# Sparcl1 SPARC-like protein 1, Mus musculus [P70663]

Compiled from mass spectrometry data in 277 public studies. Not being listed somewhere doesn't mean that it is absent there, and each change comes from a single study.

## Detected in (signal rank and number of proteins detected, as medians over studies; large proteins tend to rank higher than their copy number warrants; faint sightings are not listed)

- cerebrospinal fluid [#12 of 900 (8 studies, middle half 8 to 13)]
- amniotic fluid [#100 of 530 (1 study)]
- ascites [#180 of 1500 (2 studies, 160 to 210)]
- afferent mesenteric lymph [#180 of 330 (1 study)]
- blood serum [#290 of 840 (3 studies, 250 to 300)]
- blood plasma [#280 of 800 (12 studies, middle half 240 to 320)]
- efferent mesenteric lymph [#200 of 350 (1 study)]
- cochlea [#400 of 1300 (1 study)]
- thalamus [#1200 of 8800 (1 study)]
- brainstem [#940 of 5000 (2 studies, 920 to 960)]
- midbrain [#960 of 5100 (1 study)]
- aorta [#860 of 4000 (2 studies, 470 to 1200)]
- hypothalamus [#1100 of 6000 (7 studies, 280 to 1800)]
- brain interstitial fluid [#330 of 510 (1 study)]
- aortic root [#740 of 2400 (1 study)]
- cortico-hippocampal neurons [#960 of 3800 (1 study)]
- forebrain [#1100 of 4700 (2 studies, 1100 to 1200)]
- corpus callosum [#1200 of 5100 (2 studies, 420 to 2000)]
- ventral tegmental area [#1000 of 3200 (1 study)]
- cerebral cortex [#1300 of 5000 (13 studies, middle half 1000 to 1400)]
- spinal cord [#1000 of 3300 (5 studies, 770 to 1200)]
- thoracic aorta [#1600 of 7900 (1 study)]
- synovial fluid [#880 of 2000 (1 study)]
- cerebral microvessels [#980 of 2300 (1 study)]
- cortex [#1400 of 4200 (3 studies, 1300 to 1700)]
- prefrontal cortex [#1600 of 5600 (4 studies, 1400 to 1800)]
- primary neurons [#2100 of 9200 (1 study)]
- bronchoalveolar lavage fluid [#940 of 1900 (2 studies, 510 to 1400)]
- brain [#1500 of 4400 (44 studies, middle half 1100 to 1800)]
- cerebellum [#1300 of 3600 (11 studies, middle half 1100 to 1700)]
- blood myeloid cells [#1700 of 6000 (1 study)]
- MIN6 cells [#1200 of 3000 (1 study)]
- brain endothelial cells [#1500 of 4300 (5 studies, 1200 to 1600)]
- lung [#1800 of 5700 (18 studies, middle half 1500 to 2100)]
- astrocytes [#2000 of 6800 (2 studies, 620 to 3300)]
- hippocampus [#1600 of 4400 (39 studies, middle half 1400 to 2000)]
- neural stem cells [#1600 of 4000 (1 study)]
- striatum [#1900 of 5700 (7 studies, 1400 to 2600)]
- nucleus accumbens [#1800 of 5400 (1 study)]
- large intestine [#2300 of 7300 (1 study)]
- hippocampal graft (Homo sapiens with Mus musculus) [#2300 of 7600 (1 study)]
- dentate gyrus granule cell layer [#1700 of 3700 (1 study)]
- diaphragm [#2100 of 6100 (1 study)]
- Purkinje cells [#1400 of 2600 (1 study)]
- hippocampal CA pyramidal cell layer [#1700 of 3800 (1 study)]
- motor cortex [#1300 of 2100 (1 study)]
- superior mesenteric artery [#1400 of 2400 (1 study)]
- medial prefrontal cortex [#1400 of 2400 (1 study)]
- colon [#2700 of 8200 (4 studies, 1000 to 4800)]
- olfactory bulb [#2100 of 4800 (2 studies, 1200 to 3000)]
- forebrain excitatory neurons [#2100 of 4700 (1 study)]
- subcutaneous adipose tissue [#2500 of 6200 (2 studies, 1900 to 3200)]
- calvaria [#2200 of 4600 (1 study)]
- hippocampal neurons [#2800 of 7300 (2 studies, 2500 to 3200)]
- lung tumor [#2300 of 5000 (2 studies, 2000 to 2700)]
- brown adipose tissue [#2800 of 7000 (2 studies, 2700 to 2900)]
- cortical GFP-negative cells [#2300 of 4700 (1 study)]
- cultured hippocampal neurons [#2300 of 4400 (1 study)]
- quadriceps muscle [#2400 of 4700 (2 studies, 1500 to 3200)]
- intestine [#3100 of 7800 (2 studies, 3000 to 3100)]
- visceral adipose tissue [#2800 of 6400 (2 studies, 2400 to 3200)]
- mixed forebrain culture [#2000 of 3300 (1 study)]
- frontal cortex [#2700 of 5400 (2 studies, 2600 to 2800)]
- subcutaneous white adipose tissue [#3100 of 7100 (2 studies, 2800 to 3400)]
- stomach [#3200 of 7700 (3 studies, 2700 to 4200)]
- ovary [#3100 of 6900 (2 studies, 2600 to 3500)]
- cecum [#2400 of 4200 (1 study)]
- heart [#2600 of 4800 (7 studies, 1700 to 3400)]
- gonadal adipose tissue [#3100 of 6400 (1 study)]
- epididymal white adipose tissue [#3000 of 6200 (3 studies, 2100 to 3300)]
- circle of Willis [#2500 of 4000 (1 study)]
- microglia [#3200 of 6700 (6 studies, 2600 to 5600)]
- mammary xenograft tumor (Homo sapiens with Mus musculus) [#3700 of 8100 (1 study)]
- somites [#3600 of 7500 (1 study)]
- dorsal root ganglion [#3700 of 7900 (3 studies, 2000 to 4400)]
- spinal cord stem cell cultures [#3000 of 4900 (1 study)]
- anterior presomitic mesoderm [#3700 of 7500 (1 study)]
- posterior presomitic mesoderm [#3700 of 7400 (1 study)]
- sciatic nerve [#3500 of 6700 (4 studies, 3000 to 4700)]
- skeletal muscle [#3000 of 4600 (5 studies, 2000 to 3200)]
- small intestine [#3500 of 6000 (2 studies, 2600 to 4500)]
- cortical neurons [#4100 of 7700 (2 studies, 3800 to 4400)]
- embryo head [#4100 of 7400 (1 study)]
- spinal cord neural stem cells [#3500 of 5400 (1 study)]
- kidney [#3900 of 6300 (2 studies, 3800 to 4000)]
- retina [#4300 of 7500 (2 studies, 4200 to 4300)]
- embryonic fibroblasts [#4900 of 7600 (2 studies, 4400 to 5400)]

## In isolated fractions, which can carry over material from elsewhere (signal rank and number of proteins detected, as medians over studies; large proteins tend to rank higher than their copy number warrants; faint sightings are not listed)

- primary neurons, secretome [#4 of 97 (1 study)]
- cortical cultures, culture medium [#24 of 2500 (1 study)]
- cerebrospinal fluid, depleted of abundant proteins [#14 of 220 (1 study)]
- primary neurons, culture medium [#28 of 470 (1 study)]
- astrocytes, culture medium [#90 of 3400 (1 study)]
- Melan-a cells, culture medium [#45 of 850 (1 study)]
- cancer-associated fibroblasts, culture medium [#97 of 3400 (1 study)]
- brain, peptide fraction (molecular weight cut-off filtrate) [#96 of 630 (1 study)]
- blood serum, glycoprotein enrichment [#99 of 600 (1 study)]
- cortical cultures, culture medium (Mus musculus with Human alphaherpesvirus 1) [#230 of 2600 (1 study)]
- blood plasma, extracellular vesicles [#210 of 1700 (2 studies, 120 to 300)]
- blood serum, VLDL [#240 of 960 (1 study)]
- brain, extracellular vesicles [#480 of 3700 (1 study)]
- brain, membranes [#760 of 4300 (2 studies, 640 to 870)]
- inferior colliculus, synaptosome-enriched P2 fraction [#850 of 4700 (1 study)]
- lung, nuclear extract [#1200 of 7400 (1 study)]
- brain, synaptic vesicles [#800 of 3100 (1 study)]
- cerebral cortex, cytosol [#1500 of 8200 (1 study)]
- cerebral cortex, synaptoneurosomes [#1700 of 8600 (1 study)]
- hippocampus, cytosol [#1600 of 7800 (1 study)]
- hippocampus, synaptosomes [#1400 of 5300 (2 studies, 450 to 2400)]
- striatum, synaptosomes [#1900 of 7800 (1 study)]
- cerebral cortex, synaptosomes [#2200 of 8100 (1 study)]
- brain microvessels, microvascular fragments [#2600 of 9100 (1 study)]

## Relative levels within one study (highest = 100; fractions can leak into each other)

- microglia 100, cultured microglia 2
- brain 100, liver 11, kidney 11
- brain 100, skeletal muscle 46, large intestine 46, lung 45, down to spleen 10
- dorsal spinal cord 100, sciatic nerve 41, dorsal root ganglion 32
- tectum 100, cerebellum 70, striatum 62, frontal cortex 53, down to septum 41

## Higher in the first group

- conditioned medium of lethally irradiated mouse 3T3-J2 fibroblast feeder cells | low-quality vs standard-quality feeder layer, medium at 16 h | 2.6× (n=3)
- blood plasma of haptoglobin-knockout mice | 5 days after Trypanosoma brucei brucei infection vs before infection, in haptoglobin-knockout mice | 2.4× (n=4)
- serum of adult male DBA/2 mice | malaria-associated ARDS at 7 days post-infection vs uninfected control | 2× (n=4)
- serum of adult male DBA/2 mice | malaria-associated ARDS at 9 days post-infection vs uninfected control | 2.3× (n=4)
- tibial bone marrow of adult male C57BL/6JCrl mice | adenine-induced chronic kidney disease vs control diet, both vehicle-treated | 1.6× (n=5)
- brain of P14 mice | Ctage5/Mea6 conditional knockout vs wild type | 1.3× (n=3)
- interscapular brown adipose tissue of mice | high-fat diet vs normal chow diet | 1.3× (n=4)
- cerebellum of 10-day-old mice | Pex2 knockout vs control | 1.5× (n=5)
- EpCAM+ colonic epithelial cells sorted from distal colon of C57BL/6 mice | C. rodentium-attached vs non-attached cells, wild-type infection at 6 dpi | 2.5× (n=3)
- EpCAM+ colonic epithelial cells sorted from distal colon of C57BL/6 mice | C. rodentium-attached vs non-attached cells, CRM12 infection at 6 dpi | 2.4× (n=3)
- femoral diaphysis of C57BL/6J mice flown on the International Space Station | microgravity vs artificial 1 g, both during spaceflight | 4× (n=5)
- inguinal white adipose tissue of adult male C57BL/6J mice | high-fat diet-induced obesity vs chow-fed control | 1.7× (n=5)
- left ventricle of adult mice | high-fat diet, L-NAME and chronic hypoxia vs standard chow diet | 1.7× (n=5)
- left ventricle of adult mice | chronic hypoxia added to high-fat diet and L-NAME vs high-fat diet and L-NAME alone | 1.6× (n=5)
- lung of adult C57BL/6J mice | bleomycin (21 days) vs PBS, in wild type | 1.3× (n=3)
- acutely isolated (CD11b MACS) microglia from mice | Cln3Δex7/8 homozygous vs control, at 12 months of age | 2× (n=4)
- mixed forebrain cultures from mouse | bafilomycin A1 added to SBI-0206569 and SAR405 vs SBI-0206569 and SAR405 alone | 3.2× (n=5)
- right ventricle of adult mice | high-fat diet, L-NAME and chronic hypoxia vs standard chow diet | 2.3× (n=4)
- right ventricle of adult mice | chronic hypoxia vs standard chow diet (normoxia) | 1.8× (n=4)
- right ventricle of adult mice | chronic hypoxia added to high-fat diet and L-NAME vs high-fat diet and L-NAME alone | 2.6× (n=5)
- subcutaneous white adipose tissue of adult male C57BL/6 mice | high-fat diet vs control diet | 1.7× (n=6)

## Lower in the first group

- amniotic fluid of mouse fetuses | day 15 vs day 13 | 1.8× (n=3)
- aorta arch of adult male Ldlr-/- mice | high-fat diet vs normal chow diet | 3× (n=5)
- whole aorta of Srf-floxed mice treated with tamoxifen | smooth muscle Srf knockout vs Cre-negative control | 2.1× (n=6)
- whole aorta of Srf-floxed mice treated with tamoxifen | smooth muscle Srf knockout vs Cre-negative control, both infused with angiotensin II | 1.8× (n=6)
- crude synaptic vesicle fraction from brains of mice | 3 months vs 1 month old, wild type | 1.6× (n=3)
- cochleae of male BALB/c mice vs cochleae of adult male BALB/c mice | neonatal vs normal-hearing adult | 2.3× (n=3)
- cultured dorsal root ganglion explants of adult wild-type mice | oxaliplatin (25 uM, 48 h) vs vehicle | 1.5× (n=4)
- medium conditioned for 24 h by gonadal white adipose tissue adipocytes from high-fat-diet-fed mice | medium from Atg7 knockout adipocytes vs medium from wild type adipocytes, both on high-fat diet | 6.5× (n=4)
- intestinal epithelial cells isolated from the colon of mice | wild-type Citrobacter rodentium infection vs uninfected | 1.5× (n=2)
- allograft tumors of mouse melanoma cells grown in C57BL/6 mice | Ndufs4 knockout vs non-targeting control | 1.9× (n=4)
- CD11b-positive microglia isolated from cerebrum of mice | APP NL-G-F knock-in vs wild type, 6 months old | 1.9× (n=3)
- CD11b-positive microglia isolated from cerebrum of mice | APP NL-G-F knock-in vs wild type, 12 months old | 2.9× (n=3)
- primary hepatocytes isolated from liver of adult male C57BL/6NTac mice and 2D-cultured vs liver of adult male C57BL/6NTac mice | 24 h 2D culture of primary hepatocytes vs whole liver | quantified only in Liver (n=8)
- right ventricle of mice | Pkp2 conditional knockout vs control | 1.4× (n=5)
- superior mesenteric artery of 14-week-old mice | smooth muscle-specific LRP1 knockout vs wild type | quantified only in wild type (n=4)

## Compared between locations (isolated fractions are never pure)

- Mus musculus | GFP-positive interneurons vs GFP-negative cells, both sham | 2.4× lower (n=6)
- Mus musculus | dorsal spinal cord vs dorsal root ganglia | 3.1× higher (n=6)
- Mus musculus | kidney vs brain | 9.5× lower (n=2)
- Mus musculus | liver vs brain | 9.1× lower (n=2)
- Mus musculus nuclear extract | lung vs liver, ZT7 | 18× higher (n=3)
- Mus musculus | somites vs anterior PSM at timepoint 2 | 1.7× lower (n=4)

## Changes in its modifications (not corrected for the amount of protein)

- S155 phosphorylation (P70663): mouse 3T3-L1 adipocytes differentiated in culture | chronic insulin vs untreated, both insulin-stimulated | 1.8× higher (n=4)
- S155 phosphorylation (P70663): cortex of 4-6 week-old mice | TrkC D240A;D242A knock-in vs wild type | 1.5× lower (n=4)
- S155 phosphorylation (P70663): hippocampus of adult male C57BL/6N mice | pilocarpine-induced status epilepticus vs mock treatment, both 4 h after, diazepam given to both | 1.4× lower (n=4)
- S155 phosphorylation (P70663): hippocampus of adult male C57BL/6N mice | pilocarpine-induced status epilepticus vs mock treatment, both 24 h after, diazepam given to both | 2× lower (n=4)
- S161 phosphorylation (P70663): hippocampus of adult male C57BL/6N mice | pilocarpine-induced status epilepticus vs mock treatment, both 4 h after, diazepam given to both | 1.4× lower (n=4)
- S161 phosphorylation (P70663): hippocampus of adult male C57BL/6N mice | pilocarpine-induced status epilepticus vs mock treatment, both 24 h after, diazepam given to both | 1.8× lower (n=4)
- S163 phosphorylation (P70663): hippocampus of adult male C57BL/6N mice | pilocarpine-induced status epilepticus vs mock treatment, both 4 h after, diazepam given to both | 1.6× lower (n=4)
- S163 phosphorylation (P70663): hippocampus of adult male C57BL/6N mice | pilocarpine-induced status epilepticus vs mock treatment, both 24 h after, diazepam given to both | 2.1× lower (n=4)
- S170 phosphorylation (P70663): mouse 3T3-L1 adipocytes differentiated in culture | dexamethasone vs untreated, both insulin-stimulated | 76× lower (n=4)
- S170 phosphorylation (P70663): mouse 3T3-L1 adipocytes differentiated in culture | dexamethasone vs untreated, both unstimulated | 21× lower (n=4)
- S170 phosphorylation (P70663): hippocampus of adult male C57BL/6N mice | pilocarpine-induced status epilepticus vs mock treatment, both 4 h after, diazepam given to both | 1.8× lower (n=4)
- S170 phosphorylation (P70663): hippocampus of adult male C57BL/6N mice | pilocarpine-induced status epilepticus vs mock treatment, both 24 h after, diazepam given to both | 1.9× lower (n=4)
- S270 phosphorylation (P70663): hippocampus of adult male C57BL/6N mice | pilocarpine-induced status epilepticus vs mock treatment, both 24 h after, diazepam given to both | 1.6× lower (n=4)
- S272 phosphorylation (P70663): hippocampus of adult male C57BL/6N mice | pilocarpine-induced status epilepticus vs mock treatment, both 24 h after, diazepam given to both | 1.7× lower (n=4)
- S341 phosphorylation (P70663): hippocampus of adult male C57BL/6N mice | pilocarpine-induced status epilepticus vs mock treatment, both 24 h after, diazepam given to both | 1.6× lower (n=4)
- S353 phosphorylation (P70663): hippocampus of adult male C57BL/6N mice | pilocarpine-induced status epilepticus vs mock treatment, both 4 h after, diazepam given to both | 1.9× lower (n=4)
- S353 phosphorylation (P70663): hippocampus of adult male C57BL/6N mice | pilocarpine-induced status epilepticus vs mock treatment, both 24 h after, diazepam given to both | 2.1× lower (n=4)
- S411 phosphorylation (P70663): hippocampus of adult male C57BL/6N mice | pilocarpine-induced status epilepticus vs mock treatment, both 24 h after, diazepam given to both | 2.3× lower (n=4)
- S70 phosphorylation (P70663): mouse 3T3-L1 adipocytes differentiated in culture | insulin (100 nM, 10 min) vs no insulin, in dexamethasone-treated cells | 1.5× lower (n=4)
- S70 phosphorylation (P70663): mouse 3T3-L1 adipocytes differentiated in culture | dexamethasone vs untreated, both insulin-stimulated | 3.8× lower (n=4)
- S70 phosphorylation (P70663): mouse 3T3-L1 adipocytes differentiated in culture | dexamethasone vs untreated, both unstimulated | 3.3× lower (n=4)
- S78 phosphorylation (P70663): mouse 3T3-L1 adipocytes differentiated in culture | dexamethasone vs untreated, both insulin-stimulated | 11× lower (n=4)
- S78 phosphorylation (P70663): mouse 3T3-L1 adipocytes differentiated in culture | dexamethasone vs untreated, both unstimulated | 7.8× lower (n=4)
- S78 phosphorylation (P70663): hippocampus of adult male C57BL/6N mice | pilocarpine-induced status epilepticus vs mock treatment, both 24 h after, diazepam given to both | 1.6× lower (n=4)
- S86 phosphorylation (P70663): hippocampus of adult male C57BL/6N mice | pilocarpine-induced status epilepticus vs mock treatment, both 24 h after, diazepam given to both | 1.5× lower (n=4)
- T106 O-GalNAc glycosylation (P70663): submandibular gland of six-month-old male mice | Galnt3 knockout vs wild type | 1.4× higher (n=2)